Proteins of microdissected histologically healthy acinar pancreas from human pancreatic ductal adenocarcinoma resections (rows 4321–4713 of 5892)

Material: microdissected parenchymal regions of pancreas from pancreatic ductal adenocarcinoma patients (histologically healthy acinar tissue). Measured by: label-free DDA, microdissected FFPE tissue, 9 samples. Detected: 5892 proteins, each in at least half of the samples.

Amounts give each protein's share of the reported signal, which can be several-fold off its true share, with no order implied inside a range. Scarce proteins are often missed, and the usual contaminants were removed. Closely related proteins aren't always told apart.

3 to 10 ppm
gene name	protein name
AAK1	AP2-associated protein kinase 1
ABCA8	ABC-type organic anion transporter ABCA8
ABCB7	Iron-sulfur clusters transporter ABCB7, mitochondrial
ABCF2	ATP-binding cassette sub-family F member 2
ABRACL	Costars family protein ABRACL
ADA	Adenosine deaminase
ADGRE5	Adhesion G protein-coupled receptor E5
ADH6	Alcohol dehydrogenase 6
ADRM1	Proteasomal ubiquitin receptor ADRM1
AHR	Aryl hydrocarbon receptor
ALDH3B1	Aldehyde dehydrogenase family 3 member B1
ANKLE2	Ankyrin repeat and LEM domain-containing protein 2
ANKRD22	Ankyrin repeat domain-containing protein 22
ANKRD28	Serine/threonine-protein phosphatase 6 regulatory ankyrin repeat subunit A
ANKRD44	Serine/threonine-protein phosphatase 6 regulatory ankyrin repeat subunit B
ANKS1A	Ankyrin repeat and SAM domain-containing protein 1A
ANKS4B	Ankyrin repeat and SAM domain-containing protein 4B
ANTXR1	Anthrax toxin receptor 1
ANXA8L1	Annexin A8-like protein 1
AOC1	Diamine oxidase [copper-containing]
AP1S3	AP-1 complex subunit sigma-3
APBB1IP	Amyloid beta A4 precursor protein-binding family B member 1-interacting protein
APOC3	Apolipoprotein C-III
APP	Amyloid-beta precursor protein
ARHGAP25	Rho GTPase-activating protein 25
ARHGEF18	Rho guanine nucleotide exchange factor 18
ARL6IP4	ADP-ribosylation factor-like protein 6-interacting protein 4
ARMC8	Armadillo repeat-containing protein 8
ARMCX2	Armadillo repeat-containing X-linked protein 2
ASRGL1	Isoaspartyl peptidase/L-asparaginase
ATL1	Atlastin-1
ATL2	Atlastin-2
ATP12A	Potassium-transporting ATPase alpha chain 2
ATP2A1	Sarcoplasmic/endoplasmic reticulum calcium ATPase 1
ATP2C1	Calcium-transporting ATPase type 2C member 1
ATP6V1F	V-type proton ATPase subunit F
ATRN	Attractin
BACC1	BPTF-associated chromatin complex component 1
BAG1	BAG family molecular chaperone regulator 1
BCL2L13	Bcl-2-like protein 13
BCL7C	B-cell CLL/lymphoma 7 protein family member C
BCR	Breakpoint cluster region protein
BICD2	Protein bicaudal D homolog 2
BICDL2	BICD family-like cargo adapter 2
BORCS6	BLOC-1-related complex subunit 6
BRAF	Serine/threonine-protein kinase B-raf
BRD2	Bromodomain-containing protein 2
BTD	Biotinidase
C17orf75	Protein Njmu-R1
C1GALT1C1	C1GALT1-specific chaperone 1
C1orf198	Uncharacterized protein C1orf198
C2CD5	C2 domain-containing protein 5
CADM1	Cell adhesion molecule 1
CARD19	Caspase recruitment domain-containing protein 19
CASP4	Caspase-4
CBX8	Chromobox protein homolog 8
CCDC186	Coiled-coil domain-containing protein 186
CCDC86	Coiled-coil domain-containing protein 86
CCT6B	T-complex protein 1 subunit zeta-2
CD248	Endosialin
CDC42BPG	Serine/threonine-protein kinase MRCK gamma
CDH11	Cadherin-11
CDK19	Cyclin-dependent kinase 19
CDK9	Cyclin-dependent kinase 9
CHGB	Secretogranin-1
CHM	Rab proteins geranylgeranyltransferase component A 1
CHUK	Inhibitor of nuclear factor kappa-B kinase subunit alpha
CKM	Creatine kinase M-type
CLASP1	CLIP-associating protein 1
CLCN7	H(+)/Cl(-) exchange transporter 7
CMTM3	CKLF-like MARVEL transmembrane domain-containing protein 3
CNBP	CCHC-type zinc finger nucleic acid binding protein
COBL	Protein cordon-bleu
COL11A1	Collagen alpha-1(XI) chain
COL16A1	Collagen alpha-1(XVI) chain
COL28A1	Collagen alpha-1(XXVIII) chain
CPSF2	Cleavage and polyadenylation specificity factor subunit 2
CPXM1	Probable carboxypeptidase X1
CRACR2B	EF-hand calcium-binding domain-containing protein 4A
CROT	Peroxisomal carnitine O-octanoyltransferase
CRTAC1	Cartilage acidic protein 1
CSNK1E	Casein kinase I isoform epsilon
CSNK1G3	Casein kinase I isoform gamma-3
CTDP1	RNA polymerase II subunit A C-terminal domain phosphatase
CTTNBP2NL	CTTNBP2 N-terminal-like protein
CUL7	Cullin-7
CYFIP2	Cytoplasmic FMR1-interacting protein 2
DCAF1	DDB1- and CUL4-associated factor 1
DCK	Deoxycytidine kinase
DCLK1	Serine/threonine-protein kinase DCLK1
DDR1	Epithelial discoidin domain-containing receptor 1
DDX31	ATP-dependent DNA helicase DDX31
DDX50	ATP-dependent RNA helicase DDX50
DERPC	Decreased expression in renal and prostate cancer protein
DHRS11	Dehydrogenase/reductase SDR family member 11
DLGAP4	Disks large-associated protein 4
DNAJB12	DnaJ homolog subfamily B member 12
DNAJC17	DnaJ homolog subfamily C member 17
DNAJC19	Mitochondrial import inner membrane translocase subunit TIM14
DNAJC2	DnaJ homolog subfamily C member 2
DOLPP1	Dolichyldiphosphatase 1
DTNBP1	Dysbindin
DYNLT3	Dynein light chain Tctex-type 3
EHBP1L1	EH domain-binding protein 1-like protein 1
ELAC2	Zinc phosphodiesterase ELAC protein 2
EMC10	ER membrane protein complex subunit 10
EMILIN2	EMILIN-2
ENGASE	Cytosolic endo-beta-N-acetylglucosaminidase
ENPP4	Bis(5'-adenosyl)-triphosphatase ENPP4
EOGT	EGF domain-specific O-linked N-acetylglucosamine transferase
EPHX4	Epoxide hydrolase 4
ERAP2	Endoplasmic reticulum aminopeptidase 2
ERLIN1	Erlin-1
ETV6	Transcription factor ETV6
EXOSC10	Exosome complex component 10
EXOSC2	Exosome complex component RRP4
EXOSC3	Exosome complex component RRP40
EXOSC9	Exosome complex component RRP45
FAM174B	Membrane protein FAM174B
FAM3D	Protein FAM3D
FBXL18	F-box/LRR-repeat protein 18
FIBP	Acidic fibroblast growth factor intracellular-binding protein
FLYWCH2	FLYWCH family member 2
FNDC3B	Fibronectin type III domain-containing protein 3B
FREM2	FRAS1-related extracellular matrix protein 2
FRK	Tyrosine-protein kinase FRK
FRYL	Protein furry homolog-like
FYTTD1	UAP56-interacting factor
GALC	Galactocerebrosidase
GALNS	N-acetylgalactosamine-6-sulfatase
GALNT6	Polypeptide N-acetylgalactosaminyltransferase 6
GCLM	Glutamate--cysteine ligase regulatory subunit
GFM2	Ribosome-releasing factor 2, mitochondrial
GGCX	Vitamin K-dependent gamma-carboxylase
GLTP	Glycolipid transfer protein
GNL3L	Guanine nucleotide-binding protein-like 3-like protein
GNPAT	Dihydroxyacetone phosphate acyltransferase
GOPC	Golgi-associated PDZ and coiled-coil motif-containing protein
GPD1	Glycerol-3-phosphate dehydrogenase [NAD(+)], cytoplasmic
GPKOW	G-patch domain and KOW motifs-containing protein
GPT2	Alanine aminotransferase 2
GRAP2	GRB2-related adapter protein 2
GRN	Progranulin
GSTA1	Glutathione S-transferase A1
GULP1	PTB domain-containing engulfment adapter protein 1
HACD2	Very-long-chain (3R)-3-hydroxyacyl-CoA dehydratase 2
HAPLN3	Hyaluronan and proteoglycan link protein 3
HLA-F	HLA class I histocompatibility antigen, alpha chain F
HMCN2	Hemicentin-2
HMGCS1	Hydroxymethylglutaryl-CoA synthase, cytoplasmic
HMGCS2	Hydroxymethylglutaryl-CoA synthase, mitochondrial
HMOX1	Heme oxygenase 1
HSCB	Iron-sulfur cluster co-chaperone protein HscB
HSPB7	Heat shock protein beta-7
HTRA3	Serine protease HTRA3
IER3IP1	Immediate early response 3-interacting protein 1
IGHV3-43D	Immunoglobulin heavy variable 3-43D
IGHV3-49	Immunoglobulin heavy variable 3-49
IGLV3-10	Immunoglobulin lambda variable 3-10
IMP3	U3 small nucleolar ribonucleoprotein protein IMP3
IMP4	U3 small nucleolar ribonucleoprotein protein IMP4
INA	Alpha-internexin
INTS10	Integrator complex subunit 10
INTS4	Integrator complex subunit 4
INTS8	Integrator complex subunit 8
IRF2BP1	Interferon regulatory factor 2-binding protein 1
IRF6	Interferon regulatory factor 6
ITGB6	Integrin beta-6
ITLN1	Intelectin-1
JCAD	Junctional cadherin 5-associated protein
KCTD21	BTB/POZ domain-containing protein KCTD21
KEAP1	Kelch-like ECH-associated protein 1
KIF3B	Kinesin-like protein KIF3B
KLC2	Kinesin light chain 2
KLK10	Kallikrein-10
L3HYPDH	Trans-3-hydroxy-L-proline dehydratase
LAS1L	Ribosomal biogenesis protein LAS1L
LCP2	Lymphocyte cytosolic protein 2
LDAH	Lipid droplet-associated hydrolase
LGALSL	Galectin-related protein
LGMN	Legumain
LIMK1	LIM domain kinase 1
LMAN2L	VIP36-like protein
LOXL1	Lysyl oxidase homolog 1
LPCAT1	Lysophosphatidylcholine acyltransferase 1
LRCH4	Leucine-rich repeat and calponin homology domain-containing protein 4
LRIG1	Leucine-rich repeats and immunoglobulin-like domains protein 1
LSG1	Large subunit GTPase 1 homolog
LTN1	E3 ubiquitin-protein ligase listerin
MAP2K6	Dual specificity mitogen-activated protein kinase kinase 6
MAP3K3	Mitogen-activated protein kinase kinase kinase 3
MAP3K5	Mitogen-activated protein kinase kinase kinase 5
MAP3K6	Mitogen-activated protein kinase kinase kinase 6
MAP4K5	Mitogen-activated protein kinase kinase kinase kinase 5
MAST1	Microtubule-associated serine/threonine-protein kinase 1
MCMBP	Mini-chromosome maintenance complex-binding protein
MDP1	Magnesium-dependent phosphatase 1
ME3	NADP-dependent malic enzyme, mitochondrial
MED17	Mediator of RNA polymerase II transcription subunit 17
MED23	Mediator of RNA polymerase II transcription subunit 23
MEST	Mesoderm-specific transcript homolog protein
METAP1	Methionine aminopeptidase 1
METTL16	RNA N(6)-adenosine-methyltransferase METTL16
METTL26	Methyltransferase-like 26
MFN1	Mitofusin-1
MFSD1	Lysosomal dipeptide transporter MFSD1
MISP3	Uncharacterized protein MISP3
MKRN2	E3 ubiquitin-protein ligase makorin-2
MMP12	Macrophage metalloelastase
MPP7	MAGUK p55 subfamily member 7
MPZL1	Myelin protein zero-like protein 1
MRPL14	Large ribosomal subunit protein uL14m
MRPL18	Large ribosomal subunit protein uL18m
MRPL55	Large ribosomal subunit protein mL55
MRPS10	Small ribosomal subunit protein uS10m
MRPS17	Small ribosomal subunit protein uS17m
MRPS25	Small ribosomal subunit protein mS25
MSRB2	Methionine-R-sulfoxide reductase B2, mitochondrial
MTHFD2	Bifunctional methylenetetrahydrofolate dehydrogenase/cyclohydrolase, mitochondrial
MTMR1	Phosphatidylinositol-3-phosphate phosphatase MTMR1
MYH4	Myosin-4
MYL1	Myosin light chain 1/3, skeletal muscle isoform
NBEA	Neurobeachin
NCAM1	Neural cell adhesion molecule 1
NCF2	Neutrophil cytosol factor 2
NCKIPSD	NCK-interacting protein with SH3 domain
NDC1	Nucleoporin NDC1
NDUFAF2	NADH dehydrogenase [ubiquinone] 1 alpha subcomplex assembly factor 2
NEDD4L	E3 ubiquitin-protein ligase NEDD4-like
NENF	Neudesin
NEO1	Neogenin
NFIB	Nuclear factor 1 B-type
NFXL1	NF-X1-type zinc finger protein NFXL1
NGFR	Tumor necrosis factor receptor superfamily member 16
NGLY1	Peptide-N(4)-(N-acetyl-beta-glucosaminyl)asparagine amidase
NHERF2	Na(+)/H(+) exchange regulatory cofactor NHE-RF2
NMNAT3	Nicotinamide/nicotinic acid mononucleotide adenylyltransferase 3
NOB1	RNA-binding protein NOB1
NOL3	Nucleolar protein 3
NOP14	Nucleolar protein 14
NRF1	Nuclear respiratory factor 1
NRP1	Neuropilin-1
NT5C3B	7-methylguanosine phosphate-specific 5'-nucleotidase
NUDT14	Uridine diphosphate glucose pyrophosphatase NUDT14
OARD1	ADP-ribose glycohydrolase OARD1
OPTN	Optineurin
OSBPL8	Oxysterol-binding protein-related protein 8
OSBPL9	Oxysterol-binding protein-related protein 9
OTULIN	Ubiquitin thioesterase otulin
P0DOX3	Immunoglobulin delta heavy chain
P3H4	Endoplasmic reticulum protein SC65
PAAF1	Proteasomal ATPase-associated factor 1
PAFAH2	Platelet-activating factor acetylhydrolase 2, cytoplasmic
PBRM1	Protein polybromo-1
PCID2	PCI domain-containing protein 2
PCIF1	mRNA (2'-O-methyladenosine-N(6)-)-methyltransferase
PCMTD1	Protein-L-isoaspartate O-methyltransferase domain-containing protein 1
PDCL3	Phosducin-like protein 3
PDE3A	cGMP-inhibited 3',5'-cyclic phosphodiesterase 3A
PDPK1	3-phosphoinositide-dependent protein kinase 1
PDZK1	Na(+)/H(+) exchange regulatory cofactor NHE-RF3
PEX19	Peroxisomal biogenesis factor 19
PFDN4	Prefoldin subunit 4
PHYKPL	5-phosphohydroxy-L-lysine phospho-lyase
PIGO	GPI ethanolamine phosphate transferase 3, catalytic subunit
PIK3R4	Phosphoinositide 3-kinase regulatory subunit 4
PIP4K2A	Phosphatidylinositol 5-phosphate 4-kinase type-2 alpha
PNPLA8	Calcium-independent phospholipase A2-gamma
POGLUT1	Protein O-glucosyltransferase 1
POGZ	Pogo transposable element with ZNF domain
POLR2C	DNA-directed RNA polymerase II subunit RPB3
POMGNT2	Protein O-linked-mannose beta-1,4-N-acetylglucosaminyltransferase 2
POTEJ	POTE ankyrin domain family member J
PPID	Peptidyl-prolyl cis-trans isomerase D
PPIG	Peptidyl-prolyl cis-trans isomerase G
PPIP5K2	Inositol hexakisphosphate and diphosphoinositol-pentakisphosphate kinase 2
PPP1R14B	Protein phosphatase 1 regulatory subunit 14B
PPP1R18	Phostensin
PPP1R2B	Protein phosphatase inhibitor 2 family member B
PPP4R3A	Serine/threonine-protein phosphatase 4 regulatory subunit 3A
PPP6R2	Serine/threonine-protein phosphatase 6 regulatory subunit 2
PRKD2	Serine/threonine-protein kinase D2
PSME3IP1	PSME3-interacting protein
PUM1	Pumilio homolog 1
PUM3	Pumilio homolog 3
PUS7	Pseudouridylate synthase 7 homolog
RAB24	Ras-related protein Rab-24
RAB29	Ras-related protein Rab-7L1
RABGAP1	Rab GTPase-activating protein 1
RABGEF1	Rab5 GDP/GTP exchange factor
RABGGTB	Geranylgeranyl transferase type-2 subunit beta
RANBP10	Ran-binding protein 10
RAP1A	Ras-related protein Rap-1A
RAP1GAP2	Rap1 GTPase-activating protein 2
RASA1	Ras GTPase-activating protein 1
RBM26	RNA-binding protein 26
RBM28	RNA-binding protein 28
RCL1	RNA 3'-terminal phosphate cyclase-like protein
RDH10	Retinol dehydrogenase 10
RDH12	Retinol dehydrogenase 12
RELCH	RAB11-binding protein RELCH
RFC1	Replication factor C subunit 1
RIOX2	Ribosomal oxygenase 2
RNASE2	Non-secretory ribonuclease
RNASEH2C	Ribonuclease H2 subunit C
RNF114	E3 ubiquitin-protein ligase RNF114
RNF2	E3 ubiquitin-protein ligase RING2
RPP30	Ribonuclease P protein subunit p30
SAA4	Serum amyloid A-4 protein
SAP18	Histone deacetylase complex subunit SAP18
SEC14L2	SEC14-like protein 2
SELENOP	Selenoprotein P
SELENOT	Thioredoxin reductase-like selenoprotein T
SETD3	Actin-histidine N-methyltransferase
SETMAR	Histone-lysine N-methyltransferase SETMAR
SF3B5	Splicing factor 3B subunit 5
SH3BP4	SH3 domain-binding protein 4
SHOC2	Leucine-rich repeat protein SHOC-2
SIGIRR	Single Ig IL-1-related receptor
SIPA1	Signal-induced proliferation-associated protein 1
SIPA1L3	Signal-induced proliferation-associated 1-like protein 3
SIRT3	NAD-dependent protein deacetylase sirtuin-3, mitochondrial
SLAIN2	SLAIN motif-containing protein 2
SLC12A6	Solute carrier family 12 member 6
SLC16A3	Monocarboxylate transporter 4
SLC1A4	Neutral amino acid transporter A
SLC25A21	Mitochondrial 2-oxodicarboxylate carrier
SLC2A3	Solute carrier family 2, facilitated glucose transporter member 3
SLC37A4	Glucose-6-phosphate exchanger SLC37A4
SLC4A2	Anion exchange protein 2
SMAD4	Mothers against decapentaplegic homolog 4
SMIM20	Small integral membrane protein 20
SMNDC1	Survival of motor neuron-related-splicing factor 30
SNX15	Sorting nexin-15
SNX30	Sorting nexin-30
SNX8	Sorting nexin-8
SPART	Spartin
SPG7	Mitochondrial inner membrane m-AAA protease component paraplegin
SSC5D	Soluble scavenger receptor cysteine-rich domain-containing protein SSC5D
STARD9	StAR-related lipid transfer protein 9
STEAP3	Metalloreductase STEAP3
STX18	Syntaxin-18
SURF1	Surfeit locus protein 1
SYNGR1	Synaptogyrin-1
TACC2	Transforming acidic coiled-coil-containing protein 2
TAPBPL	Tapasin-related protein
TBC1D1	TBC1 domain family member 1
TBC1D22A	TBC1 domain family member 22A
TBC1D30	TBC1 domain family member 30
TCN1	Transcobalamin-1
TENT5C	Terminal nucleotidyltransferase 5C
TFB1M	Dimethyladenosine transferase 1, mitochondrial
TGFBRAP1	Transforming growth factor-beta receptor-associated protein 1
TGOLN2	Trans-Golgi network integral membrane protein 2
THBS3	Thrombospondin-3
TK2	Thymidine kinase 2, mitochondrial
TMEM106B	Transmembrane protein 106B
TMEM167A	Protein kish-A
TMEM208	Transmembrane protein 208
TMEM30A	Cell cycle control protein 50A
TNIK	TRAF2 and NCK-interacting protein kinase
TOM1L1	TOM1-like protein 1
TPRN	Taperin
TRIM2	Tripartite motif-containing protein 2
TRIM22	E3 ubiquitin-protein ligase TRIM22
TRIM26	Tripartite motif-containing protein 26
TRIM38	E3 ubiquitin-protein ligase TRIM38
TRRAP	Transformation/transcription domain-associated protein
TSPAN13	Tetraspanin-13
TTC1	Tetratricopeptide repeat protein 1
TTC9C	Tetratricopeptide repeat protein 9C
TXNL4A	Thioredoxin-like protein 4A
UBE2J1	Ubiquitin-conjugating enzyme E2 J1
UBE2L6	Ubiquitin/ISG15-conjugating enzyme E2 L6
UBL5	Ubiquitin-like protein 5
UBR1	E3 ubiquitin-protein ligase UBR1
UCKL1	Uridine-cytidine kinase-like 1
UEVLD	Ubiquitin-conjugating enzyme E2 variant 3
UGT2B15	UDP-glucuronosyltransferase 2B15
UPF2	Regulator of nonsense transcripts 2
UPP1	Uridine phosphorylase 1
URM1	Ubiquitin-related modifier 1
USP54	Ubiquitin carboxyl-terminal hydrolase 54
UTP18	U3 small nucleolar RNA-associated protein 18 homolog
VMP1	Vacuole membrane protein 1
VPS37B	Vacuolar protein sorting-associated protein 37B
VWA2	von Willebrand factor A domain-containing protein 2
WDR44	WD repeat-containing protein 44
WDR82	WD repeat-containing protein 82
WLS	Protein wntless homolog
XRCC4	DNA repair protein XRCC4
ZFYVE19	Abscission/NoCut checkpoint regulator
ZZEF1	Zinc finger ZZ-type and EF-hand domain-containing protein 1